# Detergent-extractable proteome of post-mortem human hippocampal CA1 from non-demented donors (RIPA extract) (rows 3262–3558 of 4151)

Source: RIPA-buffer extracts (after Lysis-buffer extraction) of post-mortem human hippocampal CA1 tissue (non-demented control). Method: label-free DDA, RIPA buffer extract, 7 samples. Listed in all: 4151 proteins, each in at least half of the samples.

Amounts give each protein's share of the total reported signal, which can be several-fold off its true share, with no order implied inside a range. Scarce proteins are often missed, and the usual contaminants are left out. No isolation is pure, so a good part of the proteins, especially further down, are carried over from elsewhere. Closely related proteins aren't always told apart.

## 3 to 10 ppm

| gene | protein name |
| --- | --- |
| ABCB7 | Iron-sulfur clusters transporter ABCB7, mitochondrial |
| ABHD16A | Phosphatidylserine lipase ABHD16A |
| ADGRG1 | Adhesion G-protein coupled receptor G1 |
| ADISSP | Adipose-secreted signaling protein |
| ADO | 2-aminoethanethiol dioxygenase |
| ADPGK | ADP-dependent glucokinase |
| ADPRS | ADP-ribosylhydrolase ARH3 |
| ADSS2 | Adenylosuccinate synthetase isozyme 2 |
| AGPS | Alkyldihydroxyacetonephosphate synthase, peroxisomal |
| AIG1 | Androgen-induced gene 1 protein |
| AKAIN1 | A-kinase anchor protein inhibitor 1 |
| ALDH18A1 | Delta-1-pyrroline-5-carboxylate synthase |
| ALDH1A2 | Retinal dehydrogenase 2 |
| ALG6 | Dolichyl pyrophosphate Man9GlcNAc2 alpha-1,3-glucosyltransferase |
| AMACR | Alpha-methylacyl-CoA racemase |
| AMDHD1 | Probable imidazolonepropionase |
| ANPEP | Aminopeptidase N |
| ANTXR1 | Anthrax toxin receptor 1 |
| AP1M1 | AP-1 complex subunit mu-1 |
| APIP | Methylthioribulose-1-phosphate dehydratase |
| ARF5 | ADP-ribosylation factor 5 |
| ARFGEF1 | Brefeldin A-inhibited guanine nucleotide-exchange protein 1 |
| ARHGAP1 | Rho GTPase-activating protein 1 |
| ARL2BP | ADP-ribosylation factor-like protein 2-binding protein |
| ARL8A | ADP-ribosylation factor-like protein 8A |
| ARSD | Arylsulfatase D |
| ASMTL | Probable bifunctional dTTP/UTP pyrophosphatase/methyltransferase protein |
| ATAD3A | ATPase family AAA domain-containing protein 3A |
| ATAD3B | ATPase family AAA domain-containing protein 3B |
| ATP13A1 | Endoplasmic reticulum transmembrane helix translocase |
| AVL9 | Late secretory pathway protein AVL9 homolog |
| AZGP1 | Zinc-alpha-2-glycoprotein |
| BACE1 | Beta-secretase 1 |
| BAG2 | BAG family molecular chaperone regulator 2 |
| BGN | Biglycan |
| BLOC1S1 | Biogenesis of lysosome-related organelles complex 1 subunit 1 |
| BLOC1S2 | Biogenesis of lysosome-related organelles complex 1 subunit 2 |
| BMPR2 | Bone morphogenetic protein receptor type-2 |
| BORCS6 | BLOC-1-related complex subunit 6 |
| C2orf88 | Small membrane A-kinase anchor protein |
| C9orf40 | Uncharacterized protein C9orf40 |
| CAB39L | Calcium-binding protein 39-like |
| CAMKK1 | Calcium/calmodulin-dependent protein kinase kinase 1 |
| CAMKK2 | Calcium/calmodulin-dependent protein kinase kinase 2 |
| CAND2 | Cullin-associated NEDD8-dissociated protein 2 |
| CARTPT | Cocaine- and amphetamine-regulated transcript protein |
| CASK | Peripheral plasma membrane protein CASK |
| CCDC127 | Coiled-coil domain-containing protein 127 |
| CCDC86 | Coiled-coil domain-containing protein 86 |
| CDA | Cytidine deaminase |
| CDC42BPB | Serine/threonine-protein kinase MRCK beta |
| CDH11 | Cadherin-11 |
| CFHR2 | Complement factor H-related protein 2 |
| CLCN4 | H(+)/Cl(-) exchange transporter 4 |
| CMC2 | COX assembly mitochondrial protein 2 homolog |
| CNPY4 | Protein canopy homolog 4 |
| CNTNAP4 | Contactin-associated protein-like 4 |
| COASY | Bifunctional coenzyme A synthase |
| COL14A1 | Collagen alpha-1(XIV) chain |
| COL22A1 | Collagen alpha-1(XXII) chain |
| COMTD1 | Catechol O-methyltransferase domain-containing protein 1 |
| CPM | Carboxypeptidase M |
| CPSF6 | Cleavage and polyadenylation specificity factor subunit 6 |
| CRB2 | Protein crumbs homolog 2 |
| CRX | Cone-rod homeobox protein |
| CRYGD | Gamma-crystallin D |
| CSDC2 | Cold shock domain-containing protein C2 |
| CSTF2 | Cleavage stimulation factor subunit 2 |
| CTNNBIP1 | Beta-catenin-interacting protein 1 |
| CTSL | Procathepsin L |
| CUL1 | Cullin-1 |
| CUL5 | Cullin-5 |
| CYFIP1 | Cytoplasmic FMR1-interacting protein 1 |
| CYFIP2 | Cytoplasmic FMR1-interacting protein 2 |
| CYGB | Cytoglobin |
| CYP4V2 | Cytochrome P450 4V2 |
| DAD1 | Dolichyl-diphosphooligosaccharide--protein glycosyltransferase subunit DAD1 |
| DGUOK | Deoxyguanosine kinase, mitochondrial |
| DHX30 | ATP-dependent RNA helicase DHX30 |
| EFNB1 | Ephrin-B1 |
| EGFLAM | Pikachurin |
| EGLN1 | Egl nine homolog 1 |
| EIF2A | Eukaryotic translation initiation factor 2A |
| ELANE | Neutrophil elastase |
| ELAVL2 | ELAV-like protein 2 |
| EMC10 | ER membrane protein complex subunit 10 |
| ENO3 | Beta-enolase |
| EPM2AIP1 | EPM2A-interacting protein 1 |
| ERAP2 | Endoplasmic reticulum aminopeptidase 2 |
| ERICH5 | Glutamate-rich protein 5 |
| ETF1 | Eukaryotic peptide chain release factor subunit 1 |
| F11R | Junctional adhesion molecule A |
| FABP4 | Fatty acid-binding protein, adipocyte |
| FABP5P3 | Putative fatty acid-binding protein 5-like protein 3 |
| FAM171A1 | Protein FAM171A1 |
| FAM174A | Membrane protein FAM174A |
| FAM219A | Protein FAM219A |
| FBLN1 | Fibulin-1 |
| FBLN5 | Fibulin-5 |
| FBXO3 | F-box only protein 3 |
| FCER1G | High affinity immunoglobulin epsilon receptor subunit gamma |
| FDFT1 | Squalene synthase |
| FIBCD1 | Fibrinogen C domain-containing protein 1 |
| FITM2 | Acyl-coenzyme A diphosphatase FITM2 |
| FLYWCH2 | FLYWCH family member 2 |
| FXN | Frataxin, mitochondrial |
| GABRB3 | Gamma-aminobutyric acid receptor subunit beta-3 |
| GALNT2 | Polypeptide N-acetylgalactosaminyltransferase 2 |
| GCHFR | GTP cyclohydrolase 1 feedback regulatory protein |
| GID8 | Glucose-induced degradation protein 8 homolog |
| GLA | Alpha-galactosidase A |
| GLRX3 | Glutaredoxin-3 |
| GOLGA3 | Golgin subfamily A member 3 |
| GOLGB1 | Golgin subfamily B member 1 |
| GRIA4 | Glutamate receptor 4 |
| GSK3A | Glycogen synthase kinase-3 alpha |
| GSPT1 | Eukaryotic peptide chain release factor GTP-binding subunit ERF3A |
| HBE1 | Hemoglobin subunit epsilon |
| HDAC6 | Protein deacetylase HDAC6 |
| HHATL | Protein-cysteine N-palmitoyltransferase HHAT-like protein |
| HIP1 | Huntingtin-interacting protein 1 |
| HOMER3 | Homer protein homolog 3 |
| HSP90AA5P | Putative heat shock protein HSP 90-alpha A5 |
| HSP90AB4P | Putative heat shock protein HSP 90-beta 4 |
| HTRA1 | Serine protease HTRA1 |
| IFITM1 | Interferon-induced transmembrane protein 1 |
| IRS2 | Insulin receptor substrate 2 |
| ISOC2 | Isochorismatase domain-containing protein 2 |
| ITIH2 | Inter-alpha-trypsin inhibitor heavy chain H2 |
| KATNB1 | Katanin p80 WD40 repeat-containing subunit B1 |
| KCNV2 | Potassium voltage-gated channel subfamily V member 2 |
| KHDRBS2 | KH domain-containing, RNA-binding, signal transduction-associated protein 2 |
| KLC4 | Kinesin light chain 4 |
| L2HGDH | L-2-hydroxyglutarate dehydrogenase, mitochondrial |
| LBHD1 | LBH domain-containing protein 1 |
| LMTK3 | Serine/threonine-protein kinase LMTK3 |
| LRBA | Lipopolysaccharide-responsive and beige-like anchor protein |
| LRG1 | Leucine-rich alpha-2-glycoprotein |
| LRRC7 | Leucine-rich repeat-containing protein 7 |
| LRTM2 | Leucine-rich repeat and transmembrane domain-containing protein 2 |
| LTF | Lactotransferrin |
| LYPLA2 | Acyl-protein thioesterase 2 |
| MAP4K4 | Mitogen-activated protein kinase kinase kinase kinase 4 |
| MARCHF5 | E3 ubiquitin-protein ligase MARCHF5 |
| MARK2 | Serine/threonine-protein kinase MARK2 |
| MAST1 | Microtubule-associated serine/threonine-protein kinase 1 |
| MB | Myoglobin |
| MBLAC1 | Metallo-beta-lactamase domain-containing protein 1 |
| MCUR1 | Mitochondrial calcium uniporter regulator 1 |
| MDC1 | Mediator of DNA damage checkpoint protein 1 |
| MDP1 | Magnesium-dependent phosphatase 1 |
| MGRN1 | E3 ubiquitin-protein ligase MGRN1 |
| MIEN1 | Migration and invasion enhancer 1 |
| MLF2 | Myeloid leukemia factor 2 |
| MLST8 | Target of rapamycin complex subunit LST8 |
| MOB4 | MOB-like protein phocein |
| MPDZ | Multiple PDZ domain protein |
| MPPED2 | Metallophosphoesterase MPPED2 |
| MRPL38 | Large ribosomal subunit protein mL38 |
| MRPL4 | Large ribosomal subunit protein uL4m |
| MRTFB | Myocardin-related transcription factor B |
| MSI2 | RNA-binding protein Musashi homolog 2 |
| MTSS1 | Protein MTSS 1 |
| MYCBP | c-Myc-binding protein |
| MZT2B | Mitotic-spindle organizing protein 2B |
| NCK2 | Cytoplasmic protein NCK2 |
| NCOA5 | Nuclear receptor coactivator 5 |
| NDE1 | Nuclear distribution protein nudE homolog 1 |
| NDUFA4L2 | NADH dehydrogenase [ubiquinone] 1 alpha subcomplex subunit 4-like 2 |
| NDUFAF1 | Complex I intermediate-associated protein 30, mitochondrial |
| NELL2 | Protein kinase C-binding protein NELL2 |
| NFS1 | Cysteine desulfurase |
| NID1 | Nidogen-1 |
| NINJ1 | Ninjurin-1 |
| NRDC | Nardilysin |
| NRXN2 | Neurexin-2 |
| NUDT1 | Oxidized purine nucleoside triphosphate hydrolase |
| NUDT4 | Diphosphoinositol polyphosphate phosphohydrolase 2 |
| NUFIP2 | FMR1-interacting protein NUFIP2 |
| NUMB | Protein numb homolog |
| OPN1MW | Medium-wave-sensitive opsin 1 |
| OSBPL8 | Oxysterol-binding protein-related protein 8 |
| OTUD7B | OTU domain-containing protein 7B |
| PARL | Presenilin-associated rhomboid-like protein, mitochondrial |
| PBLD | Phenazine biosynthesis-like domain-containing protein |
| PCBP3 | Poly(rC)-binding protein 3 |
| PCK2 | Phosphoenolpyruvate carboxykinase [GTP], mitochondrial |
| PDE2A | cGMP-dependent 3',5'-cyclic phosphodiesterase |
| PDPR | Pyruvate dehydrogenase phosphatase regulatory subunit, mitochondrial |
| PHLDB1 | Pleckstrin homology-like domain family B member 1 |
| PI4KA | Phosphatidylinositol 4-kinase alpha |
| PIGS | GPI-anchor transamidase component PIGS |
| PJA2 | E3 ubiquitin-protein ligase Praja-2 |
| PKIG | cAMP-dependent protein kinase inhibitor gamma |
| PNN | Pinin |
| PON1 | Serum paraoxonase/arylesterase 1 |
| PPIL4 | Peptidyl-prolyl cis-trans isomerase-like 4 |
| PPP1R14B | Protein phosphatase 1 regulatory subunit 14B |
| PPP3CC | Serine/threonine-protein phosphatase 2B catalytic subunit gamma isoform |
| PPP4C | Serine/threonine-protein phosphatase 4 catalytic subunit |
| PQBP1 | Polyglutamine-binding protein 1 |
| PRELP | Prolargin |
| PSME3 | Proteasome activator complex subunit 3 |
| RAB24 | Ras-related protein Rab-24 |
| RAB3B | Ras-related protein Rab-3B |
| RAB4A | Ras-related protein Rab-4A |
| RAB9A | Ras-related protein Rab-9A |
| RABGAP1 | Rab GTPase-activating protein 1 |
| RALB | Ras-related protein Ral-B |
| RAP2C | Ras-related protein Rap-2c |
| RBBP4 | Histone-binding protein RBBP4 |
| RBM17 | Splicing factor 45 |
| RBM25 | RNA-binding protein 25 |
| RCOR3 | REST corepressor 3 |
| RGS14 | Regulator of G-protein signaling 14 |
| RGS7 | Regulator of G-protein signaling 7 |
| RHOC | Rho-related GTP-binding protein RhoC |
| RHOG | Rho-related GTP-binding protein RhoG |
| RING1 | E3 ubiquitin-protein ligase RING1 |
| RMDN1 | Regulator of microtubule dynamics protein 1 |
| RPL27A | Large ribosomal subunit protein uL15 |
| RPL31 | Large ribosomal subunit protein eL31 |
| RPS18 | Small ribosomal subunit protein uS13 |
| RRAGC | Ras-related GTP-binding protein C |
| RRM2B | Ribonucleoside-diphosphate reductase subunit M2 B |
| RSU1 | Ras suppressor protein 1 |
| SARS2 | Serine--tRNA ligase, mitochondrial |
| SCIN | Scinderin |
| SCRIB | Protein scribble homolog |
| SEPHS1 | Selenide, water dikinase 1 |
| SERPINF2 | Alpha-2-antiplasmin |
| SF3B5 | Splicing factor 3B subunit 5 |
| SHANK1 | SH3 and multiple ankyrin repeat domains protein 1 |
| SIGMAR1 | Sigma non-opioid intracellular receptor 1 |
| SIPA1L3 | Signal-induced proliferation-associated 1-like protein 3 |
| SLC15A2 | Solute carrier family 15 member 2 |
| SLC30A3 | Probable proton-coupled zinc antiporter SLC30A3 |
| SLC37A4 | Glucose-6-phosphate exchanger SLC37A4 |
| SLC38A2 | Sodium-coupled neutral amino acid symporter 2 |
| SLC38A3 | Sodium-coupled neutral amino acid transporter 3 |
| SLC39A14 | Metal cation symporter ZIP14 |
| SLC4A2 | Anion exchange protein 2 |
| SLC4A7 | Sodium bicarbonate cotransporter 3 |
| SMARCE1 | SWI/SNF-related matrix-associated actin-dependent regulator of chromatin subfamily E member 1 |
| SMNDC1 | Survival of motor neuron-related-splicing factor 30 |
| SNF8 | Vacuolar-sorting protein SNF8 |
| SNRPG | Small nuclear ribonucleoprotein G |
| SNTB1 | Beta-1-syntrophin |
| SNW1 | SNW domain-containing protein 1 |
| SNX3 | Sorting nexin-3 |
| SPHK1 | Sphingosine kinase 1 |
| SRA1 | Steroid receptor RNA activator 1 |
| SRSF10 | Serine/arginine-rich splicing factor 10 |
| SSR4 | Translocon-associated protein subunit delta |
| STAT1 | Signal transducer and activator of transcription 1-alpha/beta |
| STX16 | Syntaxin-16 |
| STXBP5L | Syntaxin-binding protein 5-like |
| SVOP | Synaptic vesicle 2-related protein |
| TANC2 | Protein TANC2 |
| TCEAL2 | Transcription elongation factor A protein-like 2 |
| TECPR2 | Tectonin beta-propeller repeat-containing protein 2 |
| TGFBI | Transforming growth factor-beta-induced protein ig-h3 |
| THEMIS | Protein THEMIS |
| THUMPD1 | THUMP domain-containing protein 1 |
| TIMM22 | Mitochondrial import inner membrane translocase subunit Tim22 |
| TIMMDC1 | Complex I assembly factor TIMMDC1, mitochondrial |
| TMEM114 | Transmembrane protein 114 |
| TMEM14C | Transmembrane protein 14C |
| TMEM237 | Transmembrane protein 237 |
| TMEM68 | DGAT1/2-independent enzyme synthesizing storage lipids |
| TMTC3 | Protein O-mannosyl-transferase TMTC3 |
| TMX2 | Thioredoxin-related transmembrane protein 2 |
| TNFAIP8L3 | Tumor necrosis factor alpha-induced protein 8-like protein 3 |
| TNFRSF21 | Tumor necrosis factor receptor superfamily member 21 |
| TNRC6B | Trinucleotide repeat-containing gene 6B protein |
| TRAPPC1 | Trafficking protein particle complex subunit 1 |
| TRAPPC12 | Trafficking protein particle complex subunit 12 |
| TRAPPC5 | Trafficking protein particle complex subunit 5 |
| TSSC4 | U5 small nuclear ribonucleoprotein TSSC4 |
| TTN | Titin |
| UBE2D3 | Ubiquitin-conjugating enzyme E2 D3 |
| UBE2E2 | Ubiquitin-conjugating enzyme E2 E2 |
| UBE2J1 | Ubiquitin-conjugating enzyme E2 J1 |
| UBE2Z | Ubiquitin-conjugating enzyme E2 Z |
| UBQLN4 | Ubiquilin-4 |
| USP31 | Ubiquitin carboxyl-terminal hydrolase 31 |
| VARS1 | Valine--tRNA ligase |
| VASP | Vasodilator-stimulated phosphoprotein |
| VMA21 | Vacuolar ATPase assembly integral membrane protein VMA21 |
| VPS45 | Vacuolar protein sorting-associated protein 45 |
| VWA5A | von Willebrand factor A domain-containing protein 5A |
| WASHC2A | WASH complex subunit 2A |
| WBP1L | WW domain binding protein 1-like |
| WDR17 | WD repeat-containing protein 17 |
| WDR37 | WD repeat-containing protein 37 |
| YIF1B | Protein YIF1B |
| ZDHHC5 | Palmitoyltransferase ZDHHC5 |